Title: Rat heart left atrium compared with left ventricle (rows 1–197 of 1383)

Free-wall tissue from the left atrium and left ventricle of healthy rats was compared by label-free mass spectrometry. The ventricle does most of the pumping work and relies heavily on mitochondrial fatty acid oxidation. The atrium is thinner, secretes natriuretic peptides and expresses its own set of myosin light chains and ion channels.

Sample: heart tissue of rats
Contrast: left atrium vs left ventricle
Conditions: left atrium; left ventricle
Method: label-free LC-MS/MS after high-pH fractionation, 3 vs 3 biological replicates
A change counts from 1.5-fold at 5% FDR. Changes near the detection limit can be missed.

Of 5213 proteins compared, 552 were higher and 831 lower in “left atrium” than in “left ventricle”.

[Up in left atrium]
gene	name	fold change	same direction in
Mybphl	Myosin-binding protein H-like	3400x	3/3
Aldh1b1	aldehyde dehydrogenase 1 family, member B1	660x	3/3
Myl4	myosin, light chain 4	190x	3/3
Stard10	StAR-related lipid transfer (START) domain containing 10	190x	3/3
Myl7	myosin, light chain 7, regulatory	170x	3/3
Nppa	Natriuretic peptides A	96x	3/3
Epha4	Eph receptor A4	60x	3/3
Pam	peptidylglycine alpha-amidating monooxygenase	48x	3/3
Sbk2	Serine/threonine-protein kinase SBK2	39x	3/3
Alox12	Polyunsaturated fatty acid lipoxygenase ALOX12	32x	2/2
Nefm	neurofilament, medium polypeptide	30x	3/3
Krt8	Keratin, type II cytoskeletal 8	29x	3/3
Prkag2	protein kinase, AMP-activated, gamma 2 non-catalytic subunit	28x	3/3
RGD1311744	similar to RIKEN cDNA 5830475I06	26x	3/3
Cpe	carboxypeptidase E	21x	3/3
Snca	synuclein, alpha (non A4 component of amyloid precursor)	20x	3/3
Npr3	natriuretic peptide receptor 3	19x	3/3
Igsf1	immunoglobulin superfamily, member 1	19x	3/3
Kcnj3	potassium inwardly-rectifying channel, subfamily J, member 3	16x	3/3
Car3	carbonic anhydrase 3	16x	3/3
Mmrn1	multimerin 1	16x	3/3
Dkk3	dickkopf WNT signaling pathway inhibitor 3	15x	3/3
Ppl	periplakin	12x	3/3
Agpat4	1-acyl-sn-glycerol-3-phosphate acyltransferase delta	12x	3/3
Pdk3	pyruvate dehydrogenase kinase, isozyme 3	11x	3/3
Timp3	TIMP metallopeptidase inhibitor 3	10x	3/3
Fgl2	fibrinogen-like 2	9.3x	3/3
Pgghg	ATH1, acid trehalase-like 1 (yeast)	9x	3/3
Aspnl1	asporin	8.9x	3/3
Amph	amphiphysin	8.1x	3/3
Treml1	triggering receptor expressed on myeloid cells-like 1	8x	2/2
Pde5a	phosphodiesterase 5A, cGMP-specific	7.9x	3/3
Prph	peripherin	7.3x	3/3
Rxrb	retinoid X receptor beta	7.2x	2/2
Amt	aminomethyltransferase	7x	3/3
Nap1l5	Nucleosome assembly protein 1-like 5	6.9x	3/3
Gmpr2	guanosine monophosphate reductase 2	6.9x	3/3
Lrrfip2	Leucine-rich repeat flightless-interacting protein 2	6.9x	3/3
Dpysl5	Dihydropyrimidinase-related protein 5	6.6x	3/3
Igfbp5	Insulin-like growth factor-binding protein 5	6.5x	3/3
Syn1	Synapsin-1	6.1x	3/3
Tuba1c	tubulin alpha-1C chain-like	5.9x	3/3
Krt19	Keratin, type I cytoskeletal 19	5.8x	3/3
Clu	clusterin	5.7x	3/3
Tdrkh	tudor and KH domain containing	5.6x	3/3
Vwf	von Willebrand factor	5.6x	3/3
Pycs	aldehyde dehydrogenase 18 family, member A1	5.5x	3/3
Phka2	phosphorylase kinase, alpha 2	5.5x	3/3
Aox1	aldehyde oxidase 1	5.5x	3/3
Pla2g4a	phospholipase A2, group IVA (cytosolic, calcium-dependent)	5.5x	3/3
Gatsl2	GATS protein-like 2	5.3x	3/3
Gng2	guanine nucleotide binding protein (G protein), gamma 2	5.2x	3/3
Vcam1	vascular cell adhesion molecule 1	5.2x	3/3
Phgdh	phosphoglycerate dehydrogenase	5.1x	3/3
Hoga1	4-hydroxy-2-oxoglutarate aldolase 1	5.1x	3/3
Fyb1	FYN-binding protein 1	4.9x	3/3
Myoz2	myozenin 2	4.9x	3/3
Corin	corin, serine peptidase	4.9x	3/3
Gnb5	guanine nucleotide binding protein (G protein), beta 5	4.9x	3/3
Spryd7	SPRY domain-containing protein 7	4.8x	3/3
Actn2	actinin alpha 2	4.7x	3/3
Wdr11	WD repeat domain 11	4.7x	3/3
Eps8	epidermal growth factor receptor pathway substrate 8	4.6x	3/3
Cobl	Protein cordon-bleu	4.6x	3/3
Flii	flightless I homolog (Drosophila)	4.5x	3/3
Sort1	sortilin 1	4.5x	3/3
Pdlim3	PDZ and LIM domain 3	4.4x	3/3
Xirp2	xin actin-binding repeat containing 2	4.4x	3/3
Pycr2	pyrroline-5-carboxylate reductase family, member 2	4.3x	3/3
Tppp3	Tubulin polymerization-promoting protein family member 3	4.3x	3/3
Mfap2	microfibrillar-associated protein 2	4.3x	3/3
Synm	synemin, intermediate filament protein	4.2x	3/3
Gpc4	glypican 4	4.2x	3/3
Gnao1	Guanine nucleotide-binding protein G(o) subunit alpha	4.1x	3/3
Itpr1	inositol 1,4,5-trisphosphate receptor, type 1	4.1x	3/3
Cdh11	cadherin 11	4.1x	3/3
Itgb4	integrin, beta 4	4.1x	3/3
Spp2	secreted phosphoprotein 2	4x	2/2
Pdlim4	PDZ and LIM domain 4	4x	3/3
Alcam	activated leukocyte cell adhesion molecule	4x	3/3
Spats2l	spermatogenesis associated, serine-rich 2-like	4x	3/3
H3-3b	Histone H3.3	4x	2/2
Nexn	nexilin (F actin binding protein)	4x	3/3
Efhd2	EF-hand domain-containing protein D2	3.9x	3/3
Stx5	syntaxin 5	3.9x	3/3
Grn	granulin	3.9x	3/3

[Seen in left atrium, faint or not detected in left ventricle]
gene	protein	replicates detected
Atp1b4	ATPase, (Na+)/K+ transporting, beta 4 polypeptide	3/3
Traf5	similar to TNF receptor-associated factor 5	3/3
Camk1d	calcium/calmodulin-dependent protein kinase ID	3/3
ENSRNOG00000046449	pro-neuropeptide Y-like	3/3
Hamp	hepcidin antimicrobial peptide	3/3
Ggh	Gamma-glutamyl hydrolase	3/3
Tmem119	transmembrane protein 119	3/3
Rab3d	GTP-binding protein Rab-3D	3/3
Pick1	protein interacting with PRKCA 1	3/3
Myl1	Myosin light chain 1/3, skeletal muscle isoform	3/3
Msln	mesothelin	3/3
Hapln1	Hyaluronan and proteoglycan link protein 1	3/3
Lrrn4	leucine rich repeat neuronal 4	3/3
Ina	internexin neuronal intermediate filament protein, alpha	3/3
Dhrs9	dehydrogenase/reductase (SDR family) member 9	3/3
Tbx5		3/3
Timp2	Metalloproteinase inhibitor 2	3/3
Nr2f2	COUP transcription factor 2	3/3
Usp11	ubiquitin specific peptidase 11	3/3
Sytl2	synaptotagmin-like 2	3/3
Hspa2	Heat shock-related 70 kDa protein 2	3/3
Itfg1	integrin alpha FG-GAP repeat containing 1	3/3
Reck	reversion-inducing-cysteine-rich protein with kazal motifs	3/3
Aox2	aldehyde oxidase 2	3/3
RGD1308134	similar to RIKEN cDNA 1110020A23	3/3

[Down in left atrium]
gene	name	fold change	same direction in
Myom3	myomesin 3	65x	2/2
Gpsm1	G-protein signaling modulator 1	50x	3/3
Myl2	Myosin regulatory light chain 2, ventricular/cardiac muscle isoform	46x	3/3
Myl10	myosin, light chain 10, regulatory	31x	3/3
Tp53i3	Quinone oxidoreductase-like protein 2	15x	3/3
Rpl3l	ribosomal protein L3-like	15x	3/3
Plin5	Perilipin-5	15x	3/3
Tuba8	Tubulin alpha-8 chain	14x	3/3
Cox7a1	Uncharacterized protein	11x	2/2
Myl3	Myosin light chain 3	11x	3/3
Smyd2	N-lysine methyltransferase SMYD2	9.8x	3/3
Bdh1	3-hydroxybutyrate dehydrogenase, type 1	9.6x	3/3
Trim72	Tripartite motif-containing protein 72	9.5x	3/3
Echdc3	enoyl CoA hydratase domain containing 3	9.5x	3/3
Ndufa1	NADH dehydrogenase (ubiquinone) 1 alpha subcomplex, 1	8.3x	3/3
Cyp27a1	cytochrome P450, family 27, subfamily a, polypeptide 1	8.3x	3/3
Sema7a	semaphorin 7A, GPI membrane anchor	7.9x	2/2
Adhfe1	alcohol dehydrogenase, iron containing, 1	7.5x	3/3
Ndufb10	NADH dehydrogenase (ubiquinone) 1 beta subcomplex, 10	7.5x	3/3
Gpt	Alanine aminotransferase 1	7.4x	3/3
Pfkfb2	6-phosphofructo-2-kinase/fructose-2,6-bisphosphatase 2	7.3x	3/3
Ndufb5	NADH dehydrogenase (ubiquinone) 1 beta subcomplex, 5	7.2x	3/3
Serhl2	serine hydrolase-like 2	7x	3/3
Ckmt2	creatine kinase, mitochondrial 2	6.6x	3/3
Dgat1	diacylglycerol O-acyltransferase 1	6.4x	3/3
Acadm	acyl-CoA dehydrogenase, C-4 to C-12 straight chain	6.3x	3/3
Slc25a34	solute carrier family 25, member 34	6.2x	3/3
Slc16a1	Monocarboxylate transporter 1	6.1x	3/3
Ndufb6	NADH dehydrogenase (ubiquinone) 1 beta subcomplex, 6	6x	3/3
Pln	phospholamban	6x	3/3
Ndufb8	NADH dehydrogenase (ubiquinone) 1 beta subcomplex 8	6x	3/3
Coq10a	coenzyme Q10 homolog A (S. cerevisiae)	5.9x	3/3
Coa5	cytochrome C oxidase assembly factor 5	5.9x	3/3
Mtfp1	mitochondrial fission process 1	5.8x	3/3
Plin2	perilipin 2	5.8x	2/2
Mgst3	microsomal glutathione S-transferase 3	5.5x	3/3
Ndufaf6	NADH dehydrogenase (ubiquinone) complex I, assembly factor 6	5.5x	3/3
Sema3c	sema domain, immunoglobulin domain (Ig), short basic domain, secreted, (semaphorin) 3C	5.5x	2/2
Mt-nd5	NADH-ubiquinone oxidoreductase chain 5	5.5x	3/3
Mt-nd1	NADH-ubiquinone oxidoreductase chain 1	5.3x	3/3
Cox20	COX20 cytochrome C oxidase assembly factor	5.3x	3/3
Impa2	inositol (myo)-1(or 4)-monophosphatase 2	5.2x	3/3
Ndufa3	similar to NADH-ubiquinone oxidoreductase B9 subunit (Complex I-B9) (CI-B9)	5.2x	2/2
Ndufv3	NADH dehydrogenase [ubiquinone] flavoprotein 3, mitochondrial	5.2x	3/3
Acaa2	acetyl-CoA acyltransferase 2	5x	3/3
Acads	acyl-CoA dehydrogenase, C-2 to C-3 short chain	5x	3/3
Crat	carnitine O-acetyltransferase	5x	3/3
Cox7a2l	cytochrome c oxidase subunit VIIa polypeptide 2 like	4.9x	3/3
Mt-nd4	NADH-ubiquinone oxidoreductase chain 4	4.9x	3/3
Myh7	myosin, heavy chain 7, cardiac muscle, beta	4.8x	3/3
Pyurf	Protein preY, mitochondrial	4.7x	3/3
Ndufc2	NADH dehydrogenase (ubiquinone) 1, subcomplex unknown, 2	4.7x	3/3
Cox5b	cytochrome c oxidase subunit Vb	4.7x	3/3
Fam213b	family with sequence similarity 213, member B	4.6x	2/2
Parl	presenilin associated, rhomboid-like	4.6x	3/3
Gnb3	Guanine nucleotide-binding protein G(I)/G(S)/G(T) subunit beta-3	4.6x	3/3
Ndufs5b	NADH dehydrogenase (ubiquinone) Fe-S protein 5	4.6x	3/3
Sdhc	succinate dehydrogenase complex, subunit C, integral membrane protein	4.6x	3/3
Eci2	enoyl-CoA delta isomerase 2	4.6x	3/3
Cox6a2	cytochrome c oxidase subunit VIa polypeptide 2	4.6x	3/3
Sts	steroid sulfatase (microsomal), isozyme S	4.6x	2/2
Chchd10	coiled-coil-helix-coiled-coil-helix domain containing 10	4.5x	3/3
Cmc2	C-x(9)-C motif containing 2	4.5x	2/2
Ndufb9	NADH dehydrogenase (ubiquinone) 1 beta subcomplex, 9	4.5x	3/3
Tefm	transcription elongation factor, mitochondrial	4.4x	3/3
Uqcc3	Ubiquinol-cytochrome-c reductase complex assembly factor 3	4.4x	3/3
Acad10	acyl-CoA dehydrogenase family, member 10	4.4x	3/3
Mt-atp6	ATP synthase F(0) complex subunit a	4.4x	3/3
Slc25a22	Mitochondrial glutamate carrier 1	4.4x	3/3
Acot2	acyl-CoA thioesterase 2	4.3x	3/3
Ndufa12	NADH dehydrogenase (ubiquinone) 1 alpha subcomplex, 12	4.3x	3/3
Mrps18a	mitochondrial ribosomal protein S18A	4.3x	3/3
Erlin2	Erlin-2	4.3x	3/3
Bsg	Basigin	4.3x	3/3
Mrps21	mitochondrial ribosomal protein S21	4.2x	3/3
Ndufb11	NADH dehydrogenase (ubiquinone) 1 beta subcomplex, 11	4.2x	3/3
ENSRNOG00000045555	reactive oxygen species modulator 1	4.2x	3/3
Fam162a	family with sequence similarity 162, member A	4.2x	3/3
Mecr	mitochondrial trans-2-enoyl-CoA reductase	4.2x	3/3
Map3k5	mitogen-activated protein kinase kinase kinase 5	4.2x	3/3
Ndufb7	NADH dehydrogenase (ubiquinone) 1 beta subcomplex, 7	4.1x	3/3
Tomm5	translocase of outer mitochondrial membrane 5 homolog-like	4.1x	2/2
Nampt	Nicotinamide phosphoribosyltransferase	4.1x	3/3
Ndufb4	similar to NADH dehydrogenase (ubiquinone) 1 beta subcomplex, 4, 15kDa	4.1x	3/3
Macrod1	MACRO domain containing 1	4.1x	3/3
Tesc	tescalcin	4.1x	3/3

The atrial side is marked by Nppa and its clearance receptor Npr3, by the atrial light chains Myl7 and Myl4 and Mybphl, and by Kcnj3, a subunit of the acetylcholine-activated potassium channel typical of atrial myocytes. On the ventricular side are the ventricular light chains Myl2 and Myl3 and Myom3, together with complex I subunits and fatty acid handling proteins such as Acadm and Plin5. The very large folds belong to proteins that are close to the detection limit in one chamber.